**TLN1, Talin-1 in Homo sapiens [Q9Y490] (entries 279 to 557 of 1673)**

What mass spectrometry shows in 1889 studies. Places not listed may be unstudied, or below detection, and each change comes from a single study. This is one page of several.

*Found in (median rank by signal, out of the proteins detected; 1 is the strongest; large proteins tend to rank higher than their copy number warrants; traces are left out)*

- SK-N-SH cells	rank 69 of 3300 (1 study)
- mammary gland	rank 37 of 950 (1 study)
- lung	rank 67 of 3100 (11 studies, middle half 44 to 140)
- ABC-1 cells	rank 70 of 3300 (1 study)
- HSMM-C3 cells	rank 78 of 4100 (1 study)
- 786-O cells	rank 49 of 1600 (3 studies, 12 to 120)
- bone marrow stromal cells	rank 65 of 2800 (2 studies, 28 to 100)
- Panc 10.05 cells	rank 91 of 5500 (1 study)
- GP2d cells	rank 97 of 6200 (1 study)
- bronchial epithelial cells (Homo sapiens with Severe acute respiratory syndrome-related coronavirus)	rank 91 of 5400 (1 study)
- A549 cells	rank 97 of 6200 (32 studies, middle half 54 to 360)
- umbilical cord blood	rank 58 of 2200 (1 study)
- bronchial epithelial cells (Homo sapiens with Severe acute respiratory syndrome coronavirus 2)	rank 91 of 5400 (1 study)
- UM-UC-3 cells	rank 80 of 4100 (2 studies, 17 to 140)
- Huh7 cells (Homo sapiens with Severe acute respiratory syndrome coronavirus 2)	rank 96 of 5900 (2 studies, 58 to 130)
- skeletal muscle myotubes	rank 73 of 3400 (2 studies, 3 to 140)
- MDA-MB-435 cells	rank 57 of 2000 (1 study)
- A549 cells (Homo sapiens with Influenza B virus)	rank 93 of 5300 (1 study)
- JeKo-1 cells	rank 95 of 5500 (1 study)
- ALL-SIL cells	rank 74 of 3300 (1 study)
- left atrial appendage	rank 61 of 2200 (1 study)
- A1847 cells	rank 87 of 4400 (1 study)
- ACHN cells	rank 78 of 3400 (1 study)
- adipose tissue mast cells	rank 73 of 3000 (1 study)
- epithelial cells	rank 72 of 2900 (1 study)
- colon	rank 89 of 4300 (9 studies, middle half 68 to 97)
- breast	rank 64 of 2300 (6 studies, 22 to 380)
- MOLT-16 cells	rank 79 of 3400 (1 study)
- H292 cells	rank 56 of 1700 (1 study)
- THP-1 cells	rank 92 of 4400 (19 studies, middle half 36 to 350)
- subcutaneous adipose tissue	rank 77 of 3100 (4 studies, 61 to 210)
- skin mast cells	rank 75 of 2900 (1 study)
- jaw bone	rank 19 of 190 (1 study)
- KM12L4a cells	rank 110 of 5600 (1 study)
- pancreatic stroma	rank 64 of 2000 (1 study)
- bone marrow mesenchymal progenitor cells	rank 84 of 3500 (1 study)
- naive pluripotent stem cells	rank 94 of 4300 (1 study)
- bronchial epithelial cells	rank 88 of 3700 (3 studies, 38 to 98)
- HFF-1 cells (Homo sapiens with Monkeypox virus)	rank 80 of 3000 (1 study)
- monocytes	rank 78 of 2900 (4 studies, 5 to 150)
- oral squamous cell carcinoma tissue	rank 60 of 1700 (1 study)
- SiHa cells (Homo sapiens with Human papillomavirus type 16)	rank 92 of 3900 (1 study)
- NCI-H1650 cells	rank 85 of 3300 (1 study)
- tumor pericytes	rank 110 of 5600 (1 study)
- LS1034 cells	rank 130 of 7900 (1 study)
- prostate	rank 74 of 2500 (4 studies, 7 to 1100)
- bone marrow mesenchymal stromal cells	rank 100 of 4800 (2 studies, 15 to 190)
- HFE cells	rank 61 of 1700 (1 study)
- NCI-H838 cells	rank 85 of 3100 (1 study)
- N/TERT keratinocytes	rank 110 of 4700 (1 study)
- mature monocyte-derived dendritic cells (Homo sapiens with human herpesvirus 1)	rank 95 of 3800 (1 study)
- H226 cells	rank 87 of 3100 (1 study)
- lung microvascular endothelial cells	rank 100 of 4600 (1 study)
- SUIT-2.028 cells	rank 65 of 1700 (1 study)
- meningioma	rank 51 of 1100 (3 studies, 17 to 60)
- cholangiocytes	rank 140 of 7500 (1 study)
- HPB-ALL cells	rank 89 of 3200 (1 study)
- bone marrow	rank 98 of 3800 (2 studies, 66 to 130)
- pancreatic tumor stroma	rank 69 of 1900 (1 study)
- uterine fluid	rank 78 of 2400 (1 study)
- glioblastoma tumor	rank 89 of 3100 (1 study)
- CCRF-CEM cells	rank 96 of 3600 (1 study)
- epithelium overlying fibroblastic foci	rank 80 of 2500 (1 study)
- PEER cells	rank 93 of 3400 (1 study)
- visceral adipose tissue	rank 76 of 2300 (3 studies, 40 to 99)
- sural nerve	rank 49 of 920 (1 study)
- mitral valve	rank 70 of 1900 (2 studies, 16 to 120)
- aortic endothelial cells	rank 130 of 6100 (2 studies, 34 to 220)
- COR-L24 cells	rank 150 of 8500 (1 study)
- HaCaT cells (Homo sapiens with Human alphaherpesvirus 1)	rank 130 of 5800 (1 study)
- HBLAK cells	rank 82 of 2400 (1 study)
- DAOY cells	rank 130 of 5900 (2 studies, 54 to 200)
- ARPE-19 cells	rank 140 of 6600 (2 studies, 30 to 240)
- SaOS-2 cells	rank 130 of 5400 (2 studies, 18 to 230)
- SUM159PT cells	rank 130 of 5600 (6 studies, 15 to 670)
- gingival crevicular fluid	rank 52 of 880 (1 study)
- thoracic aorta	rank 140 of 6800 (1 study)
- HUVEC	rank 140 of 6000 (7 studies, 8 to 300)
- H1792 cells	rank 95 of 2900 (1 study)
- distal colon	rank 71 of 1600 (1 study)
- ileum	rank 110 of 3500 (1 study)
- iPSC-derived macrophages	rank 120 of 4500 (4 studies, 30 to 190)
- breast tumor	rank 100 of 3200 (9 studies, middle half 87 to 330)
- OSU-CLL cells	rank 53 of 840 (1 study)
- proximal colon	rank 72 of 1600 (1 study)
- femoral artery	rank 110 of 3600 (1 study)
- mature monocyte-derived dendritic cells (Homo sapiens with human herpesvirus 2)	rank 110 of 3800 (1 study)
- A549-ACE2 cells (Homo sapiens with Severe acute respiratory syndrome coronavirus 2)	rank 140 of 5700 (3 studies, 22 to 320)
- alveoli	rank 69 of 1400 (1 study)
- HPNE cells	rank 95 of 2600 (2 studies, 53 to 140)
- granulosa cells	rank 120 of 4000 (4 studies, 46 to 230)
- adipose-derived stem cells	rank 100 of 3100 (1 study)
- ACH-3P cells	rank 96 of 2600 (1 study)
- RKO cells	rank 140 of 5200 (9 studies, middle half 76 to 180)
- A549-ACE2 cells	rank 140 of 5700 (3 studies, 21 to 310)
- PC-3 cells	rank 150 of 5800 (10 studies, middle half 120 to 500)
- pancreatic duct-like organoids	rank 140 of 5200 (2 studies, 69 to 210)
- pancreatic stellate cells	rank 100 of 2600 (2 studies, 17 to 180)
- monocyte-derived mature dendritic cells (Homo sapiens with Human alphaherpesvirus 2)	rank 120 of 3900 (1 study)
- K029A cells	rank 160 of 6600 (1 study)
- A549 cells (Homo sapiens with Influenza A virus)	rank 170 of 7100 (4 studies, 88 to 680)
- gastric cancer cell lines	rank 170 of 7500 (1 study)
- 2102Ep cells	rank 110 of 3200 (1 study)
- carotid atherosclerotic plaque	rank 110 of 3000 (2 studies, 11 to 210)
- vertebra	rank 150 of 5700 (1 study)
- glioblastoma	rank 120 of 3400 (8 studies, middle half 98 to 230)
- dermal microvascular endothelial cells	rank 170 of 6700 (2 studies, 12 to 320)
- ascending colon	rank 98 of 2300 (1 study)
- Caki-1 cells	rank 97 of 2200 (3 studies, 52 to 100)
- fibroblastic foci	rank 93 of 2000 (2 studies, 30 to 160)
- A431/CCKBR cells	rank 120 of 3500 (1 study)
- iPSC-derived podocytes	rank 120 of 3400 (1 study)
- liver endothelial cells	rank 190 of 8400 (1 study)
- Hs 766T cells	rank 100 of 2400 (2 studies, 92 to 120)
- hTERT-BJ-5ta fibroblasts	rank 100 of 2300 (1 study)
- HBEC3-KT cells	rank 140 of 4600 (1 study)
- exocrine pancreas parenchyma	rank 110 of 2500 (1 study)
- gingival fibroblasts (Homo sapiens with Human alphaherpesvirus 1)	rank 150 of 5200 (1 study)
- PNT1A cells	rank 160 of 5300 (1 study)
- monocyte-derived mature dendritic cells (Homo sapiens with Human alphaherpesvirus 1)	rank 130 of 3900 (1 study)
- intestinal organoids	rank 74 of 1200 (2 studies, 62 to 86)
- coronary artery endothelial cells	rank 140 of 3900 (4 studies, 5 to 260)
- seminal vesicle	rank 93 of 1800 (1 study)
- LNCaP AI cells	rank 180 of 6700 (1 study)
- kidney	rank 120 of 3000 (9 studies, middle half 77 to 300)
- pelvis bone marrow	rank 160 of 5500 (1 study)
- circulating osteoprogenitor cells	rank 120 of 2900 (1 study)
- temporal artery	rank 140 of 4200 (1 study)
- HEK293T cells (Homo sapiens with Human immunodeficiency virus 2)	rank 63 of 820 (1 study)
- vestibular schwannoma	rank 51 of 530 (1 study)
- platelet-rich fibrin	rank 30 of 180 (1 study)
- SeAx cells	rank 130 of 3500 (1 study)
- iPSC-derived microglia	rank 160 of 4800 (4 studies, 6 to 250)
- dermal fibroblasts	rank 160 of 5300 (10 studies, middle half 56 to 190)
- cardiac endothelial cells	rank 210 of 8400 (1 study)
- RCC4 cells	rank 180 of 6300 (1 study)
- macrophages	rank 140 of 3600 (2 studies, 8 to 270)
- iPSC-derived neural cells	rank 210 of 8300 (1 study)
- metastatic pancreatic ductal adenocarcinoma tumor	rank 200 of 7000 (1 study)
- HEK293T cells (Homo sapiens with Human immunodeficiency virus 1)	rank 66 of 800 (1 study)
- SNU-387 cells	rank 190 of 6300 (2 studies, 100 to 270)
- pancreatic islets	rank 160 of 4700 (3 studies, 69 to 570)
- gastric tumor stroma	rank 93 of 1500 (1 study)
- iPS cells	rank 140 of 3400 (5 studies, 83 to 710)
- blood outgrowth endothelial cells	rank 220 of 8300 (1 study)
- RD cells (Homo sapiens with Enterovirus A71)	rank 120 of 2600 (1 study)
- KARPAS-45 cells	rank 140 of 3400 (1 study)
- iPSC-derived astrocytes	rank 200 of 6800 (4 studies, 42 to 620)
- P12-ICHIKAWA cells	rank 140 of 3300 (1 study)
- chronic lymphocytic leukemia cells	rank 150 of 3800 (3 studies, 57 to 390)
- blood neutrophils	rank 140 of 3500 (10 studies, middle half 60 to 180)
- pancreatic tumor epithelium	rank 140 of 3200 (1 study)
- HFF-1 cells	rank 170 of 4700 (4 studies, 15 to 440)
- intestinal epithelial cell monolayers	rank 180 of 5500 (1 study)
- mature monocyte-derived dendritic cells	rank 150 of 3800 (1 study)
- SCC61 cells	rank 140 of 3300 (1 study)
- terminal ileum	rank 95 of 1500 (1 study)
- brain endothelial cells	rank 230 of 8500 (1 study)
- cultured cancer cells	rank 220 of 8300 (1 study)
- aortic smooth muscle cells	rank 180 of 5300 (1 study)
- KGN cells	rank 160 of 4100 (3 studies, 24 to 180)
- BxPC-3 cells	rank 140 of 3300 (3 studies, 140 to 180)
- HepAD38 cells	rank 170 of 4400 (1 study)
- monocyte-derived mature dendritic cells	rank 160 of 3900 (1 study)
- LN-229 cells	rank 110 of 2000 (2 studies, 66 to 160)
- QH cells	rank 150 of 3500 (1 study)
- kidney endothelial cells	rank 240 of 8500 (1 study)
- A375 cells	rank 190 of 5600 (16 studies, middle half 94 to 450)
- LM3 cells	rank 190 of 5300 (1 study)
- honeycomb cyst airway	rank 160 of 3500 (1 study)
- pelvis	rank 190 of 5400 (1 study)
- lung endothelial cells	rank 240 of 8500 (1 study)
- MIA PaCa-2 cells	rank 190 of 5100 (13 studies, middle half 130 to 800)
- carotid artery	rank 92 of 1200 (2 studies, 78 to 110)
- cultured breast cell line	rank 220 of 6900 (1 study)
- NT2-D1 cells	rank 180 of 4800 (1 study)
- H9 embryonic stem cells	rank 180 of 4600 (1 study)
- adrenal gland	rank 210 of 6300 (3 studies, 160 to 250)
- LX-2 cells	rank 230 of 7300 (2 studies, 140 to 320)
- SQ20B cells	rank 150 of 3200 (1 study)
- tumor-associated macrophages	rank 180 of 4700 (2 studies, 37 to 330)
- RERF-LC-KJ cells	rank 160 of 3300 (1 study)
- testicular peritubular cells	rank 140 of 2600 (2 studies, 50 to 230)
- monocyte-derived macrophages	rank 160 of 3400 (11 studies, middle half 34 to 250)
- HCT116 cells	rank 200 of 5100 (34 studies, middle half 130 to 370)
- exhaled breath condensate (Homo sapiens with Mycobacterium tuberculosis)	rank 45 of 240 (1 study)
- ReN-derived astrocytes	rank 140 of 2300 (1 study)
- MCF10A cells	rank 170 of 3400 (11 studies, middle half 140 to 720)
- PANC-1 cells	rank 210 of 5300 (9 studies, middle half 95 to 410)
- naive B cells	rank 170 of 3300 (2 studies, 27 to 310)
- SEM cells	rank 260 of 8100 (1 study)
- 293T cells (Homo sapiens with Severe acute respiratory syndrome coronavirus 2)	rank 260 of 7600 (1 study)
- OECM-1 cells	rank 240 of 6700 (1 study)
- skin	rank 130 of 1900 (14 studies, middle half 71 to 370)
- H441 cells	rank 260 of 7600 (3 studies, 180 to 820)
- HMy2.C1R cells	rank 260 of 7700 (1 study)
- iPSC-derived endothelial cells	rank 240 of 6700 (1 study)
- pancreatic cancer cell lines	rank 180 of 3500 (1 study)
- SCaBER cells	rank 220 of 5400 (1 study)
- UMRC-2 cells	rank 150 of 2400 (1 study)
- medulloblastoma	rank 260 of 7700 (2 studies, 160 to 370)
- AML blasts	rank 230 of 5800 (2 studies, 35 to 420)
- appendix	rank 140 of 2000 (1 study)
- intermediate monocytes	rank 200 of 4100 (1 study)
- liver spheroids	rank 190 of 3700 (2 studies, 73 to 300)
- BT40 cells	rank 210 of 4600 (1 study)
- HT-1080 cells	rank 220 of 5000 (5 studies, 34 to 450)
- skull bone marrow	rank 210 of 4300 (1 study)
- kidney tubules	rank 220 of 5000 (1 study)
- SNU-475 cells	rank 100 of 1000 (1 study)
- 293T cells	rank 230 of 5400 (2 studies, 210 to 250)
- RPMI-8226 cells	rank 220 of 4900 (3 studies, 52 to 1100)
- T-ALL cells	rank 220 of 4800 (2 studies, 50 to 400)
- OCI cells	rank 170 of 2900 (1 study)
- endothelial colony forming cells	rank 300 of 8300 (1 study)
- Ishikawa cells	rank 240 of 5400 (2 studies, 66 to 410)
- prostate tumor xenograft	rank 130 of 1500 (1 study)
- vertebra bone marrow	rank 240 of 5400 (1 study)
- organotypic epidermis	rank 270 of 6700 (1 study)
- T24 cells	rank 220 of 4400 (4 studies, 10 to 650)
- AC16 cells	rank 260 of 6500 (2 studies, 190 to 340)
- cortex-derived Silk-Ovarioids	rank 79 of 580 (1 study)
- Huh7 cells	rank 270 of 6500 (14 studies, middle half 56 to 790)
- MEG-01 cells	rank 280 of 7300 (2 studies, 220 to 340)
- medulla-derived Silk-Ovarioids	rank 80 of 580 (1 study)
- DU145 cells	rank 260 of 6200 (2 studies, 220 to 310)
- H4 neuroglioma cells	rank 200 of 3500 (1 study)
- SUIT-2 cells	rank 160 of 2300 (2 studies, 150 to 170)
- myotubes	rank 170 of 2500 (3 studies, 30 to 250)
- lymph	rank 55 of 250 (1 study)
- umbilical vein endothelial cells	rank 220 of 4100 (6 studies, 53 to 610)
- liver metastasis	rank 290 of 7000 (1 study)
- IMR-90 cells	rank 300 of 7500 (1 study)
- NUGC cells	rank 160 of 2200 (1 study)
- tubulointerstitium	rank 120 of 1300 (1 study)
- SW620 cells	rank 250 of 5000 (6 studies, 78 to 880)
- NB1 cells	rank 320 of 8300 (2 studies, 25 to 620)
- TT cells	rank 320 of 8100 (1 study)
- enteroids	rank 280 of 6300 (1 study)
- MelJuSo cells	rank 250 of 5000 (2 studies, 110 to 400)
- hESC-derived organoids	rank 300 of 7200 (1 study)
- iPSC-derived cardiomyocytes	rank 250 of 4600 (8 studies, middle half 140 to 850)
- MCF7-TR cells	rank 130 of 1300 (1 study)
- MV4-11 cells	rank 290 of 6300 (6 studies, 40 to 720)
- exhaled breath condensate	rank 61 of 270 (1 study)
- iPSC-derived cardiac cells	rank 310 of 6800 (1 study)
- brainstem organoids	rank 200 of 3000 (1 study)
- KURAMOCHI cells	rank 270 of 5100 (1 study)
- olfactory neuroepithelial cells	rank 200 of 2900 (1 study)
- glioma stem cells	rank 320 of 7000 (3 studies, 270 to 380)
- heart left ventricle	rank 210 of 3100 (5 studies, 110 to 460)
- MNT-1 cells	rank 290 of 5800 (2 studies, 110 to 460)
- kidney stone	rank 76 of 400 (1 study)
- keratinocytes	rank 240 of 4100 (6 studies, 58 to 590)
- microglia	rank 320 of 7200 (1 study)
- 3D intestinal model	rank 120 of 1100 (1 study)
- NCI-H1975 cells	rank 280 of 5500 (2 studies, 160 to 410)
- MSTO-211H spheroids	rank 73 of 360 (1 study)
- BLM cells	rank 340 of 7700 (1 study)
- NUGC-4 cells	rank 180 of 2300 (1 study)
- SW48 cells	rank 220 of 3400 (1 study)
- VL-17A cells	rank 300 of 6100 (1 study)
- anus	rank 200 of 2600 (1 study)
- MKN45 cells	rank 190 of 2400 (1 study)
- articular chondrocytes	rank 250 of 4000 (2 studies, 110 to 380)
- KYSE-270 cells	rank 360 of 8300 (1 study)
- SW480 cells	rank 320 of 6500 (9 studies, middle half 150 to 730)
- neuroblastoma cells	rank 160 of 1600 (3 studies, 130 to 480)
- premotor cortex	rank 240 of 3700 (1 study)
- H1299 cells	rank 340 of 7300 (3 studies, 290 to 550)
- muscle-tendon tissue	rank 220 of 3000 (1 study)
- N/TERT-1 keratinocytes	rank 330 of 6900 (1 study)
- hCMEC/D3 cells	rank 300 of 5500 (2 studies, 120 to 470)
- esophagus	rank 210 of 2800 (6 studies, 46 to 620)
- DLD-1 cells	rank 250 of 3800 (9 studies, middle half 190 to 490)
- cardiac fibroblasts	rank 230 of 3200 (2 studies, 31 to 430)
- tonsil	rank 250 of 3600 (2 studies, 190 to 300)
- HPAC cells	rank 200 of 2400 (3 studies, 100 to 210)
- JSQ-3 cells	rank 240 of 3300 (1 study)